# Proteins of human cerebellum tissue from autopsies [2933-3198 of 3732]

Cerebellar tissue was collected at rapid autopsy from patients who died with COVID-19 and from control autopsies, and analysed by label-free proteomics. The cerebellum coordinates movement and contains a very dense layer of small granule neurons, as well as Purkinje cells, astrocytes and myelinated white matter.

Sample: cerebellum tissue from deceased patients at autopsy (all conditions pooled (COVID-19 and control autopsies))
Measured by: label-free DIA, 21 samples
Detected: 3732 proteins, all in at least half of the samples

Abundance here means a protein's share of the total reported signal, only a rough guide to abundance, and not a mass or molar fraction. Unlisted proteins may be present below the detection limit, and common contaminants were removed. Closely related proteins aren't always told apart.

WASH complex subunit 5 (WASHC5): 10 ppm; Glutamate receptor 1 (GRIA1): 10 ppm; Neurabin-1 (PPP1R9A): 10 ppm; N-terminal kinase-like protein (SCYL1): 10 ppm; Arginine/serine-rich coiled-coil protein 2 (RSRC2): 9.9 ppm; Long-chain fatty acid transport protein 4 (SLC27A4): 9.9 ppm; Monoacylglycerol lipase ABHD6 (ABHD6): 9.9 ppm; REST corepressor 3 (RCOR3): 9.9 ppm; Nuclear pore complex protein Nup133 (NUP133): 9.9 ppm; ATPase WRNIP1 (WRNIP1): 9.8 ppm; Cohesin subunit SA-2 (STAG2/STAG1): 9.8 ppm; Endoplasmic reticulum aminopeptidase 1 (ERAP1): 9.8 ppm; DNA-3-methyladenine glycosylase (MPG): 9.8 ppm; BAG family molecular chaperone regulator 5 (BAG5): 9.8 ppm; Protein Aster-B (GRAMD1B): 9.8 ppm; Synaptic vesicle 2-related protein (SVOP): 9.7 ppm; Phosphoribosyl pyrophosphate synthase-associated protein 1 (PRPSAP1): 9.7 ppm; Dynein light chain roadblock-type 1 (DYNLRB1): 9.7 ppm; Oxysterol-binding protein-related protein 8 (OSBPL8): 9.7 ppm; CCR4-NOT transcription complex subunit 1 (CNOT1): 9.7 ppm; Interferon-induced, double-stranded RNA-activated protein kinase (EIF2AK2): 9.7 ppm.
Protein deacetylase HDAC6 (HDAC6): 9.7 ppm; ATP-dependent RNA helicase SUPV3L1, mitochondrial (SUPV3L1): 9.6 ppm; Dual specificity mitogen-activated protein kinase kinase 7 (MAP2K7): 9.6 ppm; RAS guanyl-releasing protein 1 (RASGRP1): 9.6 ppm; Atlastin-3 (ATL3): 9.6 ppm; Angio-associated migratory cell protein (AAMP): 9.6 ppm; Protein tyrosine phosphatase type IVA 1 (PTP4A1): 9.6 ppm; Double-strand-break repair protein rad21 homolog (RAD21): 9.5 ppm; THO complex subunit 3 (THOC3): 9.5 ppm; WD repeat-containing protein 18 (WDR18): 9.5 ppm; Cyclin-G-associated kinase (GAK): 9.5 ppm; RAB11-binding protein RELCH (RELCH): 9.5 ppm; LIM and cysteine-rich domains protein 1 (LMCD1): 9.5 ppm; Large ribosomal subunit protein uL24m (MRPL24): 9.5 ppm; Vacuolar protein sorting-associated protein 33B (VPS33B): 9.4 ppm; Kinesin-like protein KIF3A (KIF3A): 9.4 ppm; LETM1 domain-containing protein 1 (LETMD1): 9.4 ppm; NPC intracellular cholesterol transporter 1 (NPC1): 9.4 ppm; Tetratricopeptide repeat protein 19, mitochondrial (TTC19): 9.4 ppm; Protein furry homolog (FRY): 9.4 ppm; Myosin phosphatase Rho-interacting protein (MPRIP): 9.4 ppm.
AP-1 complex subunit sigma-1A (AP1S1): 9.3 ppm; Serine/threonine-protein kinase PRP4 homolog (PRP4K): 9.3 ppm; Protocadherin-9 (PCDH9): 9.3 ppm; Protein kinase C and casein kinase substrate in neurons protein 3 (PACSIN3): 9.3 ppm; Purkinje cell protein 2 homolog (PCP2): 9.3 ppm; Splicing factor 1 (SF1): 9.3 ppm; RNA-binding protein 12 (RBM12): 9.3 ppm; Protein NipSnap homolog 3B (NIPSNAP3B): 9.3 ppm; ATP-dependent RNA helicase DDX24 (DDX24): 9.3 ppm; DDB1- and CUL4-associated factor 7 (DCAF7): 9.3 ppm; FHF complex subunit HOOK interacting protein 2A (FHIP2A): 9.3 ppm; [Pyruvate dehydrogenase (acetyl-transferring)] kinase isozyme 1, mitochondrial (PDK1): 9.3 ppm; SH3 domain-binding glutamic acid-rich-like protein 2 (SH3BGRL2): 9.2 ppm; Nucleosome assembly protein 1-like 5 (NAP1L5): 9.2 ppm; 3-ketoacyl-CoA thiolase, peroxisomal (ACAA1): 9.2 ppm; Protein FAM234B (FAM234B): 9.2 ppm; Cysteine-rich protein 2 (CRIP2): 9.2 ppm; Retinoblastoma-binding protein 5 (RBBP5): 9.2 ppm; Ubiquitin carboxyl-terminal hydrolase 24 (USP24): 9.2 ppm; Alpha-mannosidase 2C1 (MAN2C1): 9.1 ppm; DNA (cytosine-5)-methyltransferase 1 (DNMT1): 9.1 ppm.
RNA-binding protein 15 (RBM15): 9.1 ppm; Protein S100-A11 (S100A11): 9.1 ppm; HLA class I histocompatibility antigen, A alpha chain (HLA-A): 9.1 ppm; Serine beta-lactamase-like protein LACTB, mitochondrial (LACTB): 9 ppm; Transmembrane and coiled-coil domains protein 1 (TMCC1): 9 ppm; E3 ubiquitin-protein ligase HECW2 (HECW2): 9 ppm; ATP-binding cassette sub-family A member 2 (ABCA2): 9 ppm; Small glutamine-rich tetratricopeptide repeat-containing protein beta (SGTB): 9 ppm; Lanosterol 14-alpha demethylase (CYP51A1): 9 ppm; Neuroligin-4, X-linked (NLGN4X): 9 ppm; Calcium uptake protein 1, mitochondrial (MICU1): 9 ppm; DnaJ homolog subfamily B member 11 (DNAJB11): 8.9 ppm; Small ribosomal subunit protein mS39 (PTCD3): 8.9 ppm; Serine/threonine-protein phosphatase 2A 56 kDa regulatory subunit gamma isoform (PPP2R5C): 8.9 ppm; Inositol-trisphosphate 3-kinase B (ITPKB): 8.9 ppm; Mitochondrial uncoupling protein 4 (SLC25A27): 8.9 ppm; RAC-gamma serine/threonine-protein kinase (AKT3): 8.9 ppm; YLP motif-containing protein 1 (YLPM1): 8.9 ppm; Interferon-induced GTP-binding protein Mx1 (MX1): 8.8 ppm; Caprin-1 (CAPRIN1): 8.8 ppm; 5'-3' exoribonuclease 2 (XRN2): 8.8 ppm.
WD repeat and FYVE domain-containing protein 3 (WDFY3): 8.8 ppm; Histone-binding protein RBBP7 (RBBP7): 8.8 ppm; Leucine-rich repeat-containing protein 4B (LRRC4B): 8.8 ppm; Ribosomal protein S6 kinase alpha-1 (RPS6KA1): 8.8 ppm; Selenocysteine-specific elongation factor (EEFSEC): 8.8 ppm; Striatin-3 (STRN3): 8.8 ppm; NADH dehydrogenase [ubiquinone] 1 alpha subcomplex assembly factor 4 (NDUFAF4): 8.7 ppm; Numb-like protein (NUMBL): 8.7 ppm; Arginyl-tRNA--protein transferase 1 (ATE1): 8.7 ppm; MAP/microtubule affinity-regulating kinase 3 (MARK3): 8.7 ppm; Peroxisomal membrane protein 11B (PEX11B): 8.6 ppm; Serine/threonine-protein kinase OSR1 (OXSR1): 8.6 ppm; Testican-1 (SPOCK1): 8.6 ppm; Protein Niban 2 (NIBAN2): 8.6 ppm; Phosphoprotein associated with glycosphingolipid-enriched microdomains 1 (PAG1): 8.6 ppm; Beta-arrestin-2 (ARRB2): 8.6 ppm; Nicotinate-nucleotide pyrophosphorylase [carboxylating] (QPRT): 8.6 ppm; Sorbin and SH3 domain-containing protein 2 (SORBS2): 8.6 ppm; Pirin (PIR): 8.6 ppm; Transmembrane protein 126A (TMEM126A): 8.5 ppm; U5 small nuclear ribonucleoprotein 40 kDa protein (SNRNP40): 8.5 ppm.
Required for meiotic nuclear division protein 1 homolog (RMND1): 8.5 ppm; Rho guanine nucleotide exchange factor 12 (ARHGEF12): 8.5 ppm; Phospholipid-transporting ATPase IB (ATP8A2): 8.5 ppm; Sideroflexin-4 (SFXN4): 8.5 ppm; Rho GTPase-activating protein 35 (ARHGAP35): 8.5 ppm; SUN domain-containing protein 1 (SUN1): 8.5 ppm; Alkyldihydroxyacetonephosphate synthase, peroxisomal (AGPS): 8.5 ppm; Transducin-like enhancer protein 2 (TLE2): 8.5 ppm; Serine/threonine-protein kinase 38-like (STK38L): 8.5 ppm; 5'-nucleotidase domain-containing protein 1 (NT5DC1): 8.4 ppm; Homer protein homolog 1 (HOMER1): 8.4 ppm; Reticulon-4 receptor (RTN4R): 8.4 ppm; Protein PBDC1 (PBDC1): 8.4 ppm; Ribosomal protein S6 kinase alpha-3 (RPS6KA3/RPS6KA2/RPS6KA1): 8.4 ppm; Coiled-coil and C2 domain-containing protein 1A (CC2D1A): 8.3 ppm; Methionine--tRNA ligase, cytoplasmic (MARS1): 8.3 ppm; Cytochrome c oxidase assembly factor 3 homolog, mitochondrial (COA3): 8.3 ppm; Protein transport protein Sec23B (SEC23B): 8.3 ppm; Serine/threonine-protein kinase WNK1 (WNK1): 8.3 ppm; ATP-binding cassette sub-family F member 3 (ABCF3): 8.3 ppm; Tensin-2 (TNS2): 8.2 ppm.
FUN14 domain-containing protein 1 (FUNDC1): 8.2 ppm; Serine/threonine-protein phosphatase 6 regulatory subunit 3 (PPP6R3): 8.2 ppm; Nuclear receptor subfamily 2 group C member 2 (NR2C2): 8.2 ppm; Nuclear pore complex protein Nup155 (NUP155): 8.2 ppm; MICOS complex subunit MIC25 (CHCHD6): 8.2 ppm; Bromodomain-containing protein 4 (BRD4/BRD3): 8.2 ppm; Trafficking protein particle complex subunit 11 (TRAPPC11): 8.2 ppm; Hamartin (TSC1): 8.2 ppm; Translation initiation factor eIF2B subunit epsilon (EIF2B5): 8.2 ppm; Myosin light chain kinase, smooth muscle (MYLK): 8.2 ppm; Ena/VASP-like protein (EVL): 8.2 ppm; Poliovirus receptor (PVR): 8.1 ppm; Transducin beta-like protein 2 (TBL2): 8.1 ppm; Complement factor H (CFH): 8.1 ppm; Microtubule-associated serine/threonine-protein kinase 1 (MAST1): 8.1 ppm; VPS10 domain-containing receptor SorCS2 (SORCS2): 8.1 ppm; Dedicator of cytokinesis protein 7 (DOCK7): 8 ppm; Alpha-2-macroglobulin receptor-associated protein (LRPAP1): 8 ppm; KH domain-containing RNA-binding protein QKI (QKI): 8 ppm; Lipoma-preferred partner (LPP): 8 ppm; Tyrosine-protein kinase JAK1 (JAK1): 8 ppm.
Protein FAM114A2 (FAM114A2): 8 ppm; Alpha-parvin (PARVA): 8 ppm; Epsilon-sarcoglycan (SGCE): 8 ppm; Ephrin type-B receptor 3 (EPHB3): 8 ppm; Protein S100-A16 (S100A16): 8 ppm; Ephrin type-A receptor 4 (EPHA4): 8 ppm; Partner of Y14 and mago (PYM1): 7.9 ppm; Maestro heat-like repeat-containing protein family member 1 (MROH1): 7.9 ppm; Ensconsin (MAP7): 7.9 ppm; ATP synthase F(0) complex subunit 8 (MT-ATP8): 7.9 ppm; Cotranscriptional regulator ARB2A (ARB2A): 7.9 ppm; Golgi membrane protein 1 (GOLM1): 7.9 ppm; DnaJ homolog subfamily C member 7 (DNAJC7): 7.9 ppm; ATPase MORC2 (MORC2): 7.8 ppm; Aminoacylase-1 (ACY1): 7.8 ppm; Kelch-like protein 3 (KLHL3): 7.8 ppm; Pre-mRNA-splicing factor RBM22 (RBM22): 7.8 ppm; Glutamate carboxypeptidase 2 (FOLH1): 7.7 ppm; Signal recognition particle 19 kDa protein (SRP19): 7.7 ppm; TATA-binding protein-associated factor 2N (TAF15): 7.7 ppm; Exonuclease 3'-5' domain-containing protein 2 (EXD2): 7.7 ppm.
Adenosine 5'-monophosphoramidase HINT3 (HINT3): 7.7 ppm; Protein flightless-1 homolog (FLII): 7.7 ppm; DNA-directed RNA polymerase II subunit RPB7 (POLR2G): 7.7 ppm; E3 ubiquitin-protein ligase Midline-1 (MID1): 7.7 ppm; Immunoglobulin J chain (JCHAIN): 7.7 ppm; 3-oxoacyl-[acyl-carrier-protein] reductase (CBR4): 7.7 ppm; Acyl-CoA synthetase short-chain family member 3, mitochondrial (ACSS3): 7.7 ppm; Dystrophin (DMD): 7.7 ppm; Metal transporter CNNM3 (CNNM3): 7.7 ppm; Engulfment and cell motility protein 2 (ELMO2): 7.6 ppm; ER membrane protein complex subunit 4 (EMC4): 7.6 ppm; Ribosome-binding protein 1 (RRBP1): 7.6 ppm; Serine dehydratase-like (SDSL): 7.6 ppm; Calcipressin-1 (RCAN1): 7.6 ppm; Filamin-B (FLNB): 7.6 ppm; Nucleoside diphosphate kinase homolog 7 (NME7): 7.6 ppm; Importin subunit alpha-4 (KPNA3): 7.6 ppm; Insulin receptor substrate 2 (IRS2): 7.6 ppm; Serine/threonine-protein kinase MRCK alpha (CDC42BPA): 7.6 ppm; Diacylglycerol kinase epsilon (DGKE): 7.5 ppm; CD99 antigen-like protein 2 (CD99L2): 7.5 ppm.
E3 ubiquitin-protein ligase ARIH1 (ARIH1): 7.5 ppm; Serine/threonine-protein kinase WNK2 (WNK2): 7.5 ppm; Vacuolar protein sorting-associated protein 51 homolog (VPS51): 7.5 ppm; Histidine--tRNA ligase, mitochondrial (HARS2): 7.5 ppm; Protein farnesyltransferase/geranylgeranyltransferase type-1 subunit alpha (FNTA): 7.4 ppm; Fatty-acid amide hydrolase 1 (FAAH): 7.4 ppm; Golgin subfamily A member 3 (GOLGA3): 7.4 ppm; Girdin (CCDC88A): 7.4 ppm; Casein kinase I isoform epsilon (CSNK1E): 7.4 ppm; Disks large-associated protein 3 (DLGAP3): 7.4 ppm; Mortality factor 4-like protein 2 (MORF4L2): 7.4 ppm; Surfeit locus protein 1 (SURF1): 7.3 ppm; MFS-type transporter SLC18B1 (SLC18B1): 7.3 ppm; Dolichyl-phosphate beta-glucosyltransferase (ALG5): 7.3 ppm; Vinexin (SORBS3): 7.3 ppm; Paired amphipathic helix protein Sin3a (SIN3A): 7.3 ppm; Transmembrane anterior posterior transformation protein 1 homolog (TAPT1): 7.3 ppm; Rab5 GDP/GTP exchange factor (RABGEF1): 7.3 ppm; MAP7 domain-containing protein 2 (MAP7D2): 7.3 ppm; Insulin-degrading enzyme (IDE): 7.2 ppm; UV excision repair protein RAD23 homolog A (RAD23A): 7.2 ppm.
Probable N-acetyltransferase 14 (NAT14): 7.2 ppm; Cytosolic carboxypeptidase 1 (AGTPBP1): 7.2 ppm; Ubiquitin carboxyl-terminal hydrolase 39 (USP39): 7.2 ppm; ARF GTPase-activating protein GIT2 (GIT2): 7.2 ppm; DCN1-like protein 5 (DCUN1D5): 7.2 ppm; Lipase maturation factor 1 (LMF1): 7.1 ppm; Protein lifeguard 2 (FAIM2): 7.1 ppm; Protein S100-A8 (S100A8): 7.1 ppm; Acetyl-coenzyme A synthetase, cytoplasmic (ACSS2): 7.1 ppm; Claudin-3 (CLDN3): 7.1 ppm; Amyloid beta precursor like protein 2 (APLP2): 7.1 ppm; LEM domain-containing protein 2 (LEMD2): 7.1 ppm; RalBP1-associated Eps domain-containing protein 1 (REPS1): 7.1 ppm; Centrosomal protein of 170 kDa protein B (CEP170B): 7.1 ppm; Vacuolar protein sorting-associated protein 33A (VPS33A): 7.1 ppm; Glycine cleavage system H protein, mitochondrial (GCSH): 7.1 ppm; F-box only protein 3 (FBXO3): 7 ppm; RNA-binding protein 26 (RBM26): 7 ppm; Protein phosphatase 1 regulatory subunit 12B (PPP1R12B): 7 ppm; Sulfotransferase 4A1 (SULT4A1): 7 ppm; BMP/retinoic acid-inducible neural-specific protein 1 (BRINP1): 7 ppm.
WD repeat-containing protein 11 (WDR11): 7 ppm; PRKCA-binding protein (PICK1): 7 ppm; E3 ubiquitin-protein ligase ZFP91 (ZFP91): 7 ppm; H/ACA ribonucleoprotein complex subunit DKC1 (DKC1): 7 ppm; Nuclear cap-binding protein subunit 2 (NCBP2): 7 ppm; LIM domain and actin-binding protein 1 (LIMA1): 6.9 ppm; Myb-binding protein 1A (MYBBP1A): 6.9 ppm; TBC1 domain family member 15 (TBC1D15): 6.9 ppm; Telomeric repeat-binding factor 2 (TERF2): 6.9 ppm; Amyloid beta precursor like protein 1 (APLP1): 6.9 ppm; Disks large-associated protein 4 (DLGAP4): 6.9 ppm; Atlastin-2 (ATL2): 6.9 ppm; Breakpoint cluster region protein (BCR): 6.8 ppm; Presequence protease, mitochondrial (PITRM1): 6.8 ppm; Protein HID1 (HID1): 6.8 ppm; Large ribosomal subunit protein mL37 (MRPL37): 6.8 ppm; Phosphorylase b kinase gamma catalytic chain, skeletal muscle/heart isoform (PHKG1): 6.8 ppm; Serine/threonine-protein kinase B-raf (BRAF): 6.7 ppm; Opioid growth factor receptor (OGFR): 6.7 ppm; Transcriptional repressor protein YY1 (YY1): 6.7 ppm; CNK3/IPCEF1 fusion protein (CNK3/IPCEF1/IPCEF1): 6.7 ppm.
Tropomodulin-1 (TMOD1): 6.7 ppm; Fibrillin-1 (FBN1): 6.7 ppm; Calpastatin (CAST): 6.7 ppm; Double C2-like domain-containing protein alpha (DOC2A): 6.7 ppm; Integrin beta-8 (ITGB8): 6.6 ppm; ATP-dependent RNA helicase DDX18 (DDX18): 6.6 ppm; Ubiquitin-protein ligase E3A (UBE3A): 6.6 ppm; Immunoglobulin kappa variable 4-1 (IGKV4-1): 6.6 ppm; Ubiquitin carboxyl-terminal hydrolase 15 (USP15): 6.6 ppm; GMP reductase 1 (GMPR): 6.5 ppm; Neurolysin, mitochondrial (NLN): 6.5 ppm; N-acyl-phosphatidylethanolamine-hydrolyzing phospholipase D (NAPEPLD): 6.5 ppm; Protein spire homolog 1 (SPIRE1): 6.5 ppm; [Pyruvate dehydrogenase [acetyl-transferring]]-phosphatase 1, mitochondrial (PDP1): 6.5 ppm.